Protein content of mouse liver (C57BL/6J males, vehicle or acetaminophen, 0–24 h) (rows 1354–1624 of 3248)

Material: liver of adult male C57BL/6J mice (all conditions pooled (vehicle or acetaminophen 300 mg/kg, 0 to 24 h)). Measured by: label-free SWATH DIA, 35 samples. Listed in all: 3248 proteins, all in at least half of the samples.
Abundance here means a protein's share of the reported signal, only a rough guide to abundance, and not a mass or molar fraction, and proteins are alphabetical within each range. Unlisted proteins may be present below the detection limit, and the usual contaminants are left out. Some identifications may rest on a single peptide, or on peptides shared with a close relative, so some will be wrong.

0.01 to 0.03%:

| gene | protein name |
| --- | --- |
| Aacs | Acetoacetyl-CoA synthetase |
| Abca1 | Phospholipid-transporting ATPase ABCA1 |
| Abca8b | ABC-type organic anion transporter ABCA8B |
| Abcb11 | Bile salt export pump |
| Abcb4 | Phosphatidylcholine translocator ABCB4 |
| Abhd2 | Monoacylglycerol lipase ABHD2 |
| Ablim1 | Actin-binding LIM protein 1 |
| Acacb | Acetyl-CoA carboxylase 2 |
| Acot1 | Acyl-coenzyme A thioesterase 1 |
| Acox2 | Peroxisomal acyl-coenzyme A oxidase 2 |
| Acsm3 | Acyl-coenzyme A synthetase ACSM3, mitochondrial |
| Acss2 | Acetyl-coenzyme A synthetase, cytoplasmic |
| Adi1 | Acireductone dioxygenase |
| Adrm1 | Proteasomal ubiquitin receptor ADRM1 |
| Ago2 | Protein argonaute-2 |
| Ahsa1 | Activator of 90 kDa heat shock protein ATPase homolog 1 |
| Aimp1 | Aminoacyl tRNA synthase complex-interacting multifunctional protein 1 |
| Aldh5a1 | Succinate-semialdehyde dehydrogenase, mitochondrial |
| Aloxe3 | Hydroperoxide isomerase ALOXE3 |
| Ankrd17 | Ankyrin repeat domain-containing protein 17 |
| Arf6 | ADP-ribosylation factor 6 |
| Arfgap2 | ADP-ribosylation factor GTPase-activating protein 2 |
| Arfgef1 | Brefeldin A-inhibited guanine nucleotide-exchange protein 1 |
| Arhgap35 | Rho GTPase-activating protein 35 |
| Arhgdib | Rho GDP-dissociation inhibitor 2 |
| Arpc2 | Actin-related protein 2/3 complex subunit 2 |
| Aspa | Aspartoacylase |
| Atcay | Caytaxin |
| Atic | Bifunctional purine biosynthesis protein ATIC |
| Atl2 | Atlastin-2 |
| Atp11c | Phospholipid-transporting ATPase 11C |
| Atp2a1 | Sarcoplasmic/endoplasmic reticulum calcium ATPase 1 |
| Atp6v1e1 | V-type proton ATPase subunit E 1 |
| Atp7b | Copper-transporting ATPase 2 |
| Auh | Methylglutaconyl-CoA hydratase, mitochondrial |
| Bgn | Biglycan |
| Bpgm | Bisphosphoglycerate mutase |
| Bpnt1 | 3'(2'),5'-bisphosphate nucleotidase 1 |
| Calu | Calumenin |
| Capza1 | F-actin-capping protein subunit alpha-1 |
| Casp3 | Caspase-3 |
| Cct5 | T-complex protein 1 subunit epsilon |
| Cct7 | T-complex protein 1 subunit eta |
| Cfl2 | Cofilin-2 |
| Cftr | Cystic fibrosis transmembrane conductance regulator |
| Chchd3 | MICOS complex subunit Mic19 |
| Chmp2a | Charged multivesicular body protein 2a |
| Chmp4b | Charged multivesicular body protein 4b |
| Chmp7 | Charged multivesicular body protein 7 |
| Ciao1 | Probable cytosolic iron-sulfur protein assembly protein CIAO1 |
| Clec4f | C-type lectin domain family 4 member F |
| Cmpk2 | UMP-CMP kinase 2, mitochondrial |
| Cndp2 | Cytosolic non-specific dipeptidase |
| Col1a2 | Collagen alpha-2(I) chain |
| Coq5 | 2-methoxy-6-polyprenyl-1,4-benzoquinol methylase, mitochondrial |
| Cox7a2 | Cytochrome c oxidase subunit 7A2, mitochondrial |
| Cpne3 | Copine-3 |
| Cpox | Oxygen-dependent coproporphyrinogen-III oxidase, mitochondrial |
| Cpsf7 | Cleavage and polyadenylation specificity factor subunit 7 |
| Creg1 | Protein CREG1 |
| Ctss | Cathepsin S |
| Cul3 | Cullin-3 |
| Cyp2d22 | Cytochrome P450 CYP2D22 |
| Cyp2j5 | Cytochrome P450 2J5 |
| Cyp4a10 | Cytochrome P450 4A10 |
| Dctn2 | Dynactin subunit 2 |
| Dek | Protein DEK |
| Des | Desmin |
| Dhrs11 | Dehydrogenase/reductase SDR family member 11 |
| Dlc1 | Rho GTPase-activating protein 7 |
| Dmd | Dystrophin |
| Dnaja1 | DnaJ homolog subfamily A member 1 |
| Dnajc11 | DnaJ homolog subfamily C member 11 |
| Dpm1 | Dolichol-phosphate mannosyltransferase subunit 1 |
| Dtd2 | D-aminoacyl-tRNA deacylase 2 |
| Dus2 | tRNA-dihydrouridine(20) synthase [NAD(P)+]-like |
| Dync1li2 | Cytoplasmic dynein 1 light intermediate chain 2 |
| Eif3f | Eukaryotic translation initiation factor 3 subunit F |
| Elane | Neutrophil elastase |
| Elmod2 | ELMO domain-containing protein 2 |
| Elp2 | Elongator complex protein 2 |
| Elp4 | Elongator complex protein 4 |
| Emd | Emerin |
| Emg1 | Ribosomal RNA small subunit methyltransferase NEP1 |
| Epb42 | Protein 4.2 |
| Erc1 | ELKS/Rab6-interacting/CAST family member 1 |
| Exoc2 | Exocyst complex component 2 |
| Fabp3 | Fatty acid-binding protein, heart |
| Fabp4 | Fatty acid-binding protein, adipocyte |
| Fahd2a | Oxaloacetate tautomerase Fahd2a, mitochondrial |
| Fam162a | Protein FAM162A |
| Fam83h | Protein FAM83H |
| Fermt3 | Fermitin family homolog 3 |
| Fig4 | Polyphosphoinositide phosphatase |
| G3bp1 | Ras GTPase-activating protein-binding protein 1 |
| Gchfr | GTP cyclohydrolase 1 feedback regulatory protein |
| Gda | Guanine deaminase |
| Glrx | Glutaredoxin-1 |
| Glt1d1 | Glycosyltransferase 1 domain-containing protein 1 |
| Gmppa | Mannose-1-phosphate guanylyltransferase regulatory subunit alpha |
| Gnb1 | Guanine nucleotide-binding protein G(I)/G(S)/G(T) subunit beta-1 |
| Gnl3 | Guanine nucleotide-binding protein-like 3 |
| Gpx4 | Phospholipid hydroperoxide glutathione peroxidase GPX4 |
| Gss | Glutathione synthetase |
| Gtf2i | General transcription factor II-I |
| H1-0 | Histone H1.0 |
| H1-4 | Histone H1.4 |
| H2-K1 | H-2 class I histocompatibility antigen, K-B alpha chain |
| H2ac20/Hist2h2aa1 | Histone H2A type 2-C |
| Hdhd5 | Haloacid dehalogenase-like hydrolase domain-containing 5 |
| Hint2 | Adenosine 5'-monophosphoramidase HINT2 |
| Hnrnpa3 | Heterogeneous nuclear ribonucleoprotein A3 |
| Hnrnpd | Heterogeneous nuclear ribonucleoprotein D0 |
| Hnrnpl | Heterogeneous nuclear ribonucleoprotein L |
| Hnrnpr | Heterogeneous nuclear ribonucleoprotein R |
| Hnrnpul1 | Heterogeneous nuclear ribonucleoprotein U-like protein 1 |
| Hook3 | Protein Hook homolog 3 |
| Hsd17b12 | Very-long-chain 3-oxoacyl-CoA reductase |
| Hsd17b2 | Estradiol 17-beta-dehydrogenase 2 |
| Hspb1 | Heat shock protein beta-1 |
| Hykk | Hydroxylysine kinase |
| Iars1 | Isoleucine--tRNA ligase, cytoplasmic |
| Idi1 | Isopentenyl-diphosphate Delta-isomerase 1 |
| Ighg2c | Immunoglobulin heavy constant gamma 2C |
| Insr | Insulin receptor |
| Itgal | Integrin alpha-L |
| Jagn1 | Protein jagunal homolog 1 |
| Kctd12 | BTB/POZ domain-containing protein KCTD12 |
| Kif5b | Kinesin-1 heavy chain |
| Kpna4 | Importin subunit alpha-3 |
| Kti12 | Protein KTI12 homolog |
| Lamb2 | Laminin subunit beta-2 |
| Lamtor1 | Ragulator complex protein LAMTOR1 |
| Las1l | Ribosomal biogenesis protein LAS1L |
| Lrrc41 | Leucine-rich repeat-containing protein 41 |
| Lrrfip1 | Leucine-rich repeat flightless-interacting protein 1 |
| Lrrfip2 | Leucine-rich repeat flightless-interacting protein 2 |
| Lsm3 | U6 snRNA-associated Sm-like protein LSm3 |
| Ltn1 | E3 ubiquitin-protein ligase listerin |
| Lypla1 | Acyl-protein thioesterase 1 |
| Lyrm4 | LYR motif-containing protein 4 |
| M6pr | Cation-dependent mannose-6-phosphate receptor |
| Magi3 | Membrane-associated guanylate kinase, WW and PDZ domain-containing protein 3 |
| Man1b1 | Endoplasmic reticulum mannosyl-oligosaccharide 1,2-alpha-mannosidase |
| Man2a1 | Alpha-mannosidase 2 |
| Map4 | Microtubule-associated protein 4 |
| Mapk8 | Mitogen-activated protein kinase 8 |
| Marchf5 | E3 ubiquitin-protein ligase MARCHF5 |
| Mavs | Mitochondrial antiviral-signaling protein |
| Med17 | Mediator of RNA polymerase II transcription subunit 17 |
| Mettl27 | Methyltransferase-like 27 |
| Mib1 | E3 ubiquitin-protein ligase MIB1 |
| Micu1 | Calcium uptake protein 1, mitochondrial |
| Mn1 | Transcriptional activator MN1 |
| Mov10 | Putative helicase MOV-10 |
| Mrc1 | Macrophage mannose receptor 1 |
| Msn | Moesin |
| Mtarc2 | Mitochondrial amidoxime reducing component 2 |
| Mup2 | Major urinary protein 2 |
| Mvd | Diphosphomevalonate decarboxylase |
| Mybbp1a | Myb-binding protein 1A |
| Myh1 | Myosin-1 |
| Myh2 | Myosin-2 |
| Naa15 | N-alpha-acetyltransferase 15, NatA auxiliary subunit |
| Nadk2 | NAD kinase 2, mitochondrial |
| Nap1l1 | Nucleosome assembly protein 1-like 1 |
| Ndufa10 | NADH dehydrogenase [ubiquinone] 1 alpha subcomplex subunit 10, mitochondrial |
| Ndufb10 | NADH dehydrogenase [ubiquinone] 1 beta subcomplex subunit 10 |
| Ndufb6 | NADH dehydrogenase [ubiquinone] 1 beta subcomplex subunit 6 |
| Ndufb7 | NADH dehydrogenase [ubiquinone] 1 beta subcomplex subunit 7 |
| Ndufs2 | NADH dehydrogenase [ubiquinone] iron-sulfur protein 2, mitochondrial |
| Neb | Nebulin |
| Nmt1 | Glycylpeptide N-tetradecanoyltransferase 1 |
| Nomo1 | BOS complex subunit NOMO1 |
| Nt5c3a | Cytosolic 5'-nucleotidase 3A |
| Nudt12 | NAD-capped RNA hydrolase NUDT12 |
| Numa1 | Nuclear mitotic apparatus protein 1 |
| Nup210l | Nuclear pore membrane glycoprotein 210-like |
| Paics | Bifunctional phosphoribosylaminoimidazole carboxylase/phosphoribosylaminoimidazole succinocarboxamide synthetase |
| Parvb | Beta-parvin |
| Pdlim1 | PDZ and LIM domain protein 1 |
| Pex11g | Peroxisomal membrane protein 11C |
| Pex5 | Peroxisomal targeting signal 1 receptor |
| Pfkfb2 | 6-phosphofructo-2-kinase/fructose-2,6-bisphosphatase 2 |
| Pfkl | ATP-dependent 6-phosphofructokinase, liver type |
| Pgm2 | Phosphopentomutase |
| Pkp2 | Plakophilin-2 |
| Plcg1 | 1-phosphatidylinositol 4,5-bisphosphate phosphodiesterase gamma-1 |
| Plxnb2 | Plexin-B2 |
| Pnpo | Pyridoxine-5'-phosphate oxidase |
| Polr2a | DNA-directed RNA polymerase II subunit RPB1 |
| Ppwd1 | Peptidylprolyl isomerase domain and WD repeat-containing protein 1 |
| Prox1 | Prospero homeobox protein 1 |
| Prrc1 | Protein PRRC1 |
| Prrc2c | Protein PRRC2C |
| Prxl2b | Prostamide/prostaglandin F synthase |
| Psmb8 | Proteasome subunit beta type-8 |
| Psmc4 | 26S proteasome regulatory subunit 6B |
| Psmc6 | 26S proteasome regulatory subunit 10B |
| Psmd5 | 26S proteasome non-ATPase regulatory subunit 5 |
| Psmd6 | 26S proteasome non-ATPase regulatory subunit 6 |
| Psmd8 | 26S proteasome non-ATPase regulatory subunit 8 |
| Psme2 | Proteasome activator complex subunit 2 |
| Psme4 | Proteasome activator complex subunit 4 |
| Ptpa | Serine/threonine-protein phosphatase 2A activator |
| Pxmp4 | Peroxisomal membrane protein 4 |
| Rab14 | Ras-related protein Rab-14 |
| Rab3gap1 | Rab3 GTPase-activating protein catalytic subunit |
| Rab6a | Ras-related protein Rab-6A |
| Ranbp1 | Ran-specific GTPase-activating protein |
| Rcn2 | Reticulocalbin-2 |
| Rdh11 | Retinol dehydrogenase 11 |
| Rdh16f2 | Cis-retinol/3alpha hydroxysterol short-chain dehydrogenase-like protein |
| Relch | RAB11-binding protein RELCH |
| Rmdn3 | Regulator of microtubule dynamics protein 3 |
| Rnpep | Aminopeptidase B |
| Rock2 | Rho-associated protein kinase 2 |
| Rpa3 | Replication protein A 14 kDa subunit |
| Rpl34 | Large ribosomal subunit protein eL34 |
| Rpl6 | Large ribosomal subunit protein eL6 |
| Rps6ka1 | Ribosomal protein S6 kinase alpha-1 |
| Samm50 | Sorting and assembly machinery component 50 homolog |
| Sar1b | Small COPII coat GTPase SAR1B |
| Sart3 | Spliceosome associated factor 3, U4/U6 recycling protein |
| Scaf11 | SR-related CTD-associated factor 11 |
| Scpep1 | Retinoid-inducible serine carboxypeptidase |
| Scrib | Protein scribble homolog |
| Sec24c | Sec24-related gene family, member C (S. cerevisiae) |
| Serpina3n | Serine protease inhibitor A3N |
| Setd3 | Actin-histidine N-methyltransferase |
| Sgpl1 | Sphingosine-1-phosphate lyase 1 |
| Shoc2 | Leucine-rich repeat protein SHOC-2 |
| Skp1 | S-phase kinase-associated protein 1 |
| Slc2a2 | Solute carrier family 2, facilitated glucose transporter member 2 |
| Slc38a3 | Sodium-coupled neutral amino acid transporter 3 |
| Slc4a1 | Band 3 anion transport protein |
| Snx3 | Sorting nexin-3 |
| Stab2 | Stabilin-2 |
| Stat3 | Signal transducer and activator of transcription 3 |
| Stxbp3 | Syntaxin-binding protein 3 |
| Sugct | Succinyl-CoA:glutarate CoA-transferase |
| Syap1 | Synapse-associated protein 1 |
| Taok1 | Serine/threonine-protein kinase TAO1 |
| Tardbp | TAR DNA-binding protein 43 |
| Tbc1d15 | TBC1 domain family member 15 |
| Tbca | Tubulin-specific chaperone A |
| Tecr | Very-long-chain enoyl-CoA reductase |
| Thrap3 | Thyroid hormone receptor-associated protein 3 |
| Timm10 | Mitochondrial import inner membrane translocase subunit Tim10 |
| Tmem126b | Complex I assembly factor TMEM126B, mitochondrial |
| Tmem33 | Transmembrane protein 33 |
| Tmpo | Lamina-associated polypeptide 2, isoforms alpha/zeta |
| Tomm40 | Mitochondrial import receptor subunit TOM40 homolog |
| Tpm3 | Tropomyosin alpha-3 chain |
| Trim25 | E3 ubiquitin/ISG15 ligase TRIM25 |
| Trip4 | Activating signal cointegrator 1 |
| Tsnax | Translin-associated protein X |
| Tuba1c | Tubulin alpha-1C chain |
| Ubl4a | Ubiquitin-like protein 4A |
| Ubxn4 | UBX domain-containing protein 4 |
| Ugt2b35 | UDP-glucuronosyltransferase |
| Usp15 | Ubiquitin carboxyl-terminal hydrolase 15 |
| Usp8 | Ubiquitin carboxyl-terminal hydrolase 8 |
| Vapa | Vesicle-associated membrane protein-associated protein A |
| Vps26b | Vacuolar protein sorting-associated protein 26B |
| Washc4 | WASH complex subunit 4 |
| Washc5 | WASH complex subunit 5 |
| Wbp11 | WW domain-binding protein 11 |
| Wdr91 | WD repeat-containing protein 91 |
| Yars2 | Tyrosine--tRNA ligase, mitochondrial |
| Yme1l1 | ATP-dependent zinc metalloprotease YME1L1 |